HOOK3 Protein Hook homolog 3, Homo sapiens [Q86VS8] (entries 1 to 234 of 703)

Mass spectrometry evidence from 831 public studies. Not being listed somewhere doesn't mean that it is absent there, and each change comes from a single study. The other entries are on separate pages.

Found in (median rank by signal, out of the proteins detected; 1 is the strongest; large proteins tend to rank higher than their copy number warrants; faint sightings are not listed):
SK-MEL-239 cells — no. 290 of 4700 (1 study)
HFFF-TERT fibroblasts (Homo sapiens with human cytomegalovirus) — no. 570 of 5800 (1 study)
MRC-5 cells (Homo sapiens with Simian adenovirus Y25 with Severe acute respiratory syndrome coronavirus 2) — no. 610 of 5900 (1 study)
GSC456 glioblastoma stem cells — no. 680 of 7000 (1 study)
bone marrow mesenchymal stem cells — no. 620 of 5500 (2 studies, 380 to 870)
osteoblasts — no. 730 of 7100 (1 study)
NCI-H929 cells — no. 810 of 8500 (1 study)
HFFF-TERT fibroblasts (Homo sapiens with Human betaherpesvirus 5) — no. 750 of 7000 (2 studies, 610 to 900)
synovial membrane — no. 770 of 7000 (1 study)
TIG-3 cells — no. 790 of 6700 (1 study)
JJN-3 cells — no. 930 of 8400 (1 study)
fibroblasts (Homo sapiens with Murine respirovirus) — no. 860 of 7300 (1 study)
embryoid bodies — no. 870 of 7200 (1 study)
head and neck squamous cell carcinoma tumor — no. 1000 of 9200 (1 study)
ARPE-19 cells — no. 990 of 8300 (1 study)
HFFF2 cells — no. 910 of 6700 (1 study)
Hs 578T cells — no. 880 of 5600 (2 studies, 430 to 1300)
urothelial cells (Homo sapiens with BK polyomavirus) — no. 1000 of 7500 (1 study)
K029A cells — no. 960 of 6600 (1 study)
urothelial cells — no. 1000 of 7500 (1 study)
MRC-5 cells — no. 830 of 4700 (2 studies, 670 to 1000)
QBI-293 cells — no. 1000 of 7000 (1 study)
iPSC-derived neural cells — no. 1100 of 8300 (1 study)
foreskin fibroblasts — no. 880 of 4900 (2 studies, 270 to 1500)
aortic smooth muscle cells — no. 920 of 5300 (1 study)
fibroblasts (Homo sapiens with human cytomegalovirus) — no. 1000 of 6600 (1 study)
prefrontal cortex — no. 1200 of 8500 (1 study)
1BR3-hTERT cells — no. 1100 of 7400 (1 study)
blood platelets — no. 780 of 3700 (2 studies, 640 to 930)
giant cell tumor of bone cells — no. 1100 of 7000 (1 study)
HFFF2 cells (Homo sapiens with Human betaherpesvirus 5) — no. 1100 of 6800 (1 study)
kidney tubular epithelial cells — no. 1400 of 9200 (1 study)
bone marrow stromal stem cells — no. 870 of 3700 (1 study)
BJ-5ta cells — no. 1200 of 6400 (1 study)
luminal progenitor cells — no. 1100 of 5800 (1 study)
RC-K8 cells — no. 1300 of 7800 (1 study)
hTERT RPE-1 cells — no. 1300 of 7100 (3 studies, 690 to 1700)
Ishikawa cells — no. 1300 of 6800 (1 study)
iPSC-derived neuronal cells — no. 1400 of 7600 (1 study)
iPSC-derived astrocytes (Homo sapiens with JC polyomavirus) — no. 1400 of 7600 (1 study)
fibroblasts — no. 1300 of 6800 (5 studies, 880 to 3200)
OPM-2 cells — no. 1400 of 8100 (1 study)
HFFF-TERT fibroblasts — no. 1300 of 6900 (2 studies, 1100 to 1500)
dental pulp stem cells — no. 1100 of 4400 (1 study)
1321N1 cells — no. 1700 of 11000 (1 study)
A549-hACE2 cells — no. 1300 of 6700 (1 study)
A549-hACE2 cells (Homo sapiens with Severe acute respiratory syndrome coronavirus 2) — no. 1300 of 6700 (1 study)
A-498 cells — no. 1400 of 7400 (1 study)
pleura — no. 1200 of 5500 (1 study)
gingival fibroblasts (Homo sapiens with Human alphaherpesvirus 1) — no. 1200 of 5200 (1 study)
osteosarcoma cells — no. 1400 of 7100 (1 study)
MOLT-4 cells — no. 1300 of 5600 (2 studies, 1000 to 1500)
HFFF-TERT fibroblasts (Homo sapiens with Vaccinia virus) — no. 1400 of 6900 (2 studies, 1200 to 1700)
induced hepatocytes — no. 1300 of 5900 (1 study)
liver sinusoidal endothelial cells — no. 1400 of 6800 (1 study)
ovarian clear cell carcinoma cells — no. 1400 of 6100 (1 study)
BT-549 cells — no. 1300 of 5900 (4 studies, 950 to 2000)
KBM-7 cells — no. 1500 of 7500 (1 study)
platelets — no. 1000 of 3300 (6 studies, 910 to 1900)
iPSC-derived microglia — no. 1400 of 6500 (1 study)
mesangial cells — no. 1500 of 6800 (1 study)
SCC13 cells — no. 1200 of 4400 (1 study)
peripheral blood mononuclear cells — no. 1400 of 6100 (4 studies, 840 to 3100)
NCI-H1568 cells — no. 1500 of 7200 (1 study)
B cells — no. 1300 of 4900 (2 studies, 1100 to 1400)
OCI-Ly1 cells — no. 1600 of 7900 (1 study)
LM2 cells — no. 1600 of 7400 (1 study)
SK-OV-3 cells — no. 1200 of 4400 (4 studies, 590 to 1600)
SK-MEL-28 cells — no. 1900 of 11000 (1 study)
lentoid bodies — no. 1700 of 8700 (1 study)
A549 cells (Homo sapiens with Simian adenovirus Y25 with Severe acute respiratory syndrome coronavirus 2) — no. 1500 of 6400 (1 study)
TEX cells — no. 1600 of 6800 (1 study)
synovial fibroblasts — no. 1200 of 4100 (2 studies, 860 to 1600)
SaOS-2 cells — no. 1600 of 7000 (1 study)
AC16 cells (Homo sapiens with Severe acute respiratory syndrome coronavirus 2) — no. 1300 of 4400 (1 study)
renal proximal tubular epithelial cells (Homo sapiens with BK polyomavirus) — no. 1700 of 7500 (1 study)
MEL202 R625G-DEG cells — no. 1700 of 7900 (1 study)
pancreatic tumor — no. 1800 of 8200 (2 studies)
skin fibroblasts — no. 1300 of 4100 (9 studies, middle half 1200 to 1500)
MD55A3 cells — no. 1800 of 7700 (1 study)
coronary artery smooth muscle cells — no. 1200 of 3600 (2 studies, 1200 to 1300)
epidermis — no. 920 of 2100 (2 studies, 560 to 1300)
renal proximal tubular epithelial cells — no. 1800 of 7500 (1 study)
hepatic stellate cells — no. 1600 of 6400 (1 study)
OVCAR-8 cells — no. 1600 of 6300 (2 studies, 1400 to 1800)
myoblasts — no. 1200 of 3400 (1 study)
BT-20 cells — no. 1900 of 8100 (1 study)
pericytes (Homo sapiens with Human immunodeficiency virus 1 with Severe acute respiratory syndrome coronavirus 2) — no. 1700 of 6500 (1 study)
CD34+ hematopoietic stem/progenitor cells — no. 1800 of 7000 (1 study)
LP-1 cells — no. 1900 of 8100 (1 study)
dermal lymphatic endothelial cells — no. 1400 of 4600 (1 study)
pericytes (Homo sapiens with Severe acute respiratory syndrome coronavirus 2) — no. 1700 of 6500 (1 study)
midbrain organoids — no. 1400 of 4400 (2 studies, 1300 to 1500)
myoblasts (Homo sapiens with Zika virus) — no. 1200 of 3300 (1 study)
AMO-1 cells — no. 1500 of 5300 (1 study)
induced neurons — no. 1900 of 7600 (3 studies, 1800 to 3300)
valve interstitial cells — no. 1900 of 7600 (1 study)
NALM-6 cells — no. 2000 of 8100 (1 study)
CD8+ T cells — no. 1100 of 2600 (1 study)
endothelial cells — no. 1400 of 4300 (1 study)
neurons — no. 1700 of 5800 (1 study)
SNU-387 cells — no. 1800 of 6300 (2 studies, 1200 to 2300)
MCF7 and T47D cells — no. 1900 of 7400 (1 study)
hepatocyte-like cells — no. 1300 of 3300 (1 study)
cholangiocytes — no. 2000 of 7500 (1 study)
LX-2 cells — no. 1900 of 7300 (2 studies, 1500 to 2300)
bone marrow mesenchymal stromal cells — no. 1600 of 4800 (2 studies, 1500 to 1700)
telencephalic organoids — no. 1800 of 5900 (1 study)
SW1990 cells — no. 1900 of 7000 (1 study)
double-positive cells — no. 1800 of 5800 (1 study)
RS4;11 cells — no. 1800 of 5800 (1 study)
UM-UC-3 cells — no. 1500 of 4100 (2 studies, 1300 to 1700)
SKOV3-IP1 cells — no. 1900 of 6300 (1 study)
MNT-1 cells — no. 1800 of 5800 (2 studies, 1500 to 2100)
T-ALL cells — no. 2000 of 7500 (1 study)
differentiated neural progenitor cells — no. 1800 of 5900 (1 study)
mesenchymal stem cells — no. 1600 of 4800 (4 studies, 990 to 1800)
CA1 region of hippocampus — no. 1700 of 5300 (1 study)
iPSC-derived retinal pigment epithelium — no. 2100 of 7600 (1 study)
blood neutrophils — no. 1500 of 3900 (8 studies, middle half 1300 to 1700)
pancreatic stellate cells — no. 1600 of 4200 (1 study)
neutrophils — no. 1300 of 2900 (5 studies, 650 to 1700)
cancer cell lines — no. 2000 of 6900 (2 studies, 1800 to 2300)
HepAD38 cells — no. 1600 of 4400 (1 study)
heart left ventricle — no. 2000 of 6800 (2 studies, 1300 to 2700)
liver spheroids — no. 1900 of 5900 (1 study)
Mast97 cells — no. 2300 of 8700 (1 study)
dermal fibroblasts — no. 1900 of 5700 (9 studies, middle half 1300 to 2200)
umbilical cord blood — no. 1200 of 2200 (1 study)
HFF-1 cells (Homo sapiens with Monkeypox virus) — no. 1400 of 3000 (1 study)
cancer-associated fibroblasts — no. 2000 of 6700 (2 studies, 1200 to 2900)
dermal microvascular endothelial cells — no. 2000 of 6700 (2 studies, 880 to 3200)
internal thoracic artery endothelial cells — no. 1400 of 3000 (1 study)
brain microvascular endothelial cells — no. 1800 of 4900 (5 studies, 1200 to 2100)
HLE-B3 cells — no. 1700 of 4600 (1 study)
iPSC-derived dopaminergic neurons — no. 2400 of 8800 (1 study)
kidney cortex — no. 2000 of 6200 (1 study)
glioblastoma cells — no. 2200 of 7200 (3 studies, 1200 to 3300)
WM239A cells — no. 2200 of 7200 (1 study)
dorsolateral prefrontal cortex — no. 1400 of 2800 (1 study)
bone marrow plasma cells — no. 2000 of 5900 (1 study)
retinal pigment epithelium — no. 2200 of 7100 (1 study)
MAST109 cells — no. 2400 of 8700 (1 study)
hepatic progenitor cells — no. 1500 of 3400 (1 study)
entorhinal cortex — no. 1800 of 4800 (1 study)
OCI cells — no. 1400 of 2900 (1 study)
olfactory neuroepithelial cells — no. 1400 of 2900 (1 study)
SeAx cells — no. 1500 of 3500 (1 study)
kidney tubules — no. 1800 of 5000 (1 study)
pancreatic duct-like organoids — no. 1800 of 5000 (2 studies, 1100 to 2600)
A549 cells — no. 2100 of 6500 (23 studies, middle half 1600 to 2600)
A549 cells (Homo sapiens with Severe acute respiratory syndrome coronavirus 2) — no. 1800 of 4500 (3 studies, 1600 to 2200)
cortical organoids — no. 1900 of 4900 (3 studies, 1300 to 1900)
cartilage chondrocytes — no. 1500 of 3100 (1 study)
placenta barrier model — no. 2200 of 7000 (1 study)
articular chondrocytes — no. 2300 of 7200 (1 study)
right atrium — no. 1900 of 5200 (2 studies, 1600 to 2300)
cardiac microtissue — no. 1500 of 3300 (1 study)
tumor — no. 2100 of 6200 (1 study)
CD4+ T cells — no. 2300 of 7700 (3 studies, 1500 to 5200)
SK-N-SH cells (Homo sapiens with Severe acute respiratory syndrome coronavirus 2) — no. 1800 of 4600 (1 study)
EOL-1 cells — no. 2100 of 5900 (1 study)
meibomian gland carcinoma cells — no. 1700 of 3800 (1 study)
perirhinal cortex — no. 1900 of 4900 (1 study)
aortic endothelial cells — no. 2100 of 6100 (2 studies, 1500 to 2800)
monocytes — no. 1600 of 3400 (2 studies, 1200 to 2000)
A549 cells (Homo sapiens with Human adenovirus C serotype 5) — no. 2000 of 5600 (1 study)
pericytes — no. 2200 of 6500 (1 study)
GAMG cells — no. 2300 of 7000 (2 studies, 2200 to 2300)
143B cells — no. 1800 of 4500 (1 study)
SGBS preadipocytes — no. 1400 of 2600 (1 study)
bone marrow mesenchymal progenitor cells — no. 1600 of 3500 (1 study)
KG-1 cells — no. 2100 of 6000 (1 study)
temporal cortex — no. 1900 of 4800 (2 studies, 1100 to 2700)
brain organoids (Homo sapiens with Oropouche virus) — no. 2000 of 5200 (1 study)
coronary artery endothelial cells — no. 1700 of 3900 (4 studies, 1400 to 2200)
KG-1a cells — no. 2200 of 6000 (1 study)
MelJuSo cells — no. 2000 of 5000 (2 studies, 1200 to 2700)
KCNR cells — no. 2600 of 8700 (1 study)
hippocampus — no. 1800 of 4200 (3 studies, 1200 to 2200)
HCA2 fibroblasts — no. 1300 of 2000 (1 study)
testis — no. 2100 of 5700 (1 study)
frontal cortex — no. 1800 of 4100 (3 studies, 1800 to 2500)
KGN cells — no. 1800 of 4100 (3 studies, 1800 to 2400)
MV4-11 cells — no. 2300 of 6300 (6 studies, 400 to 4000)
bronchial epithelial cells (Homo sapiens with Severe acute respiratory syndrome coronavirus 2) — no. 2100 of 5400 (1 study)
cerebral organoids — no. 2300 of 6500 (6 studies, 1800 to 3700)
pancreatic neuroendocrine neoplasm — no. 2400 of 7000 (1 study)
NB1 cells — no. 2700 of 8300 (2 studies, 1500 to 3800)
pheochromocytoma cells — no. 1800 of 3600 (1 study)
skeletal muscle — no. 1600 of 3200 (3 studies, 1500 to 2400)
lung — no. 2200 of 5800 (5 studies, 1300 to 3100)
2-cell embryo — no. 2300 of 6100 (1 study)
bronchoalveolar lavage fluid — no. 2000 of 4600 (1 study)
paraganglioma — no. 1700 of 3500 (1 study)
adrenal gland — no. 2300 of 6300 (3 studies, 2000 to 2800)
A549 cells (Homo sapiens with Influenza A virus) — no. 2500 of 7100 (4 studies, 1500 to 3400)
spleen — no. 1700 of 3200 (1 study)
Jurkat cells — no. 2400 of 6500 (14 studies, middle half 1700 to 3000)
medulla oblongata — no. 1600 of 2900 (1 study)
RPE1 cells — no. 1800 of 3800 (4 studies, 1700 to 2500)
liver endothelial cells — no. 2700 of 8400 (1 study)
U2OS cells — no. 2400 of 6500 (14 studies, middle half 2100 to 3000)
cortical plate — no. 1500 of 2600 (1 study)
germinal vesicle oocytes — no. 2300 of 6000 (1 study)
ME-1 cells — no. 2300 of 5800 (1 study)
bronchial epithelial cells — no. 2200 of 5500 (1 study)
lung endothelial cells — no. 2800 of 8500 (1 study)
premotor cortex — no. 1800 of 3700 (1 study)
medulloblastoma — no. 2600 of 7700 (2 studies, 1900 to 3300)
blood outgrowth endothelial cells — no. 2700 of 8300 (1 study)
H1299 cells — no. 2600 of 7500 (2 studies, 1700 to 3500)
HUVEC-CS cells — no. 2300 of 5900 (1 study)
DKFZ-BT66 cells — no. 2300 of 5700 (1 study)
trophoblast stem cells — no. 2200 of 5200 (2 studies, 1100 to 3300)
macrophages — no. 1900 of 3900 (1 study)
Tig120 fibroblasts — no. 1800 of 3500 (1 study)
HFF-1 cells (Homo sapiens with Human betaherpesvirus 5) — no. 2200 of 5100 (1 study)
kidney tubulointerstitium — no. 2500 of 6800 (1 study)
monocyte-derived macrophages — no. 2300 of 5700 (5 studies, 2100 to 2600)
MFM223 and MDA-MB-231 cells — no. 2500 of 6900 (1 study)
HCCLM3 cells — no. 2300 of 5800 (1 study)
patient-derived glioblastoma cells — no. 1900 of 4100 (1 study)
bronchial epithelial cells (Homo sapiens with Severe acute respiratory syndrome-related coronavirus) — no. 2200 of 5400 (1 study)
skeletal muscle fibers — no. 1500 of 2400 (1 study)
naive pluripotent stem cells — no. 2000 of 4300 (1 study)
peripheral blood AML blasts — no. 2300 of 5500 (1 study)
cardiac endothelial cells — no. 2800 of 8400 (1 study)
choroid plexus organoids — no. 2400 of 6300 (1 study)
HUVEC — no. 2400 of 6300 (6 studies, 1000 to 3100)
adipose-derived stem cells — no. 1700 of 3100 (1 study)
SH-SY5Y cells — no. 2700 of 7500 (11 studies, middle half 2200 to 3400)
U251 cells — no. 2300 of 5400 (3 studies, 2200 to 3300)
Purkinje cells — no. 1800 of 3400 (1 study)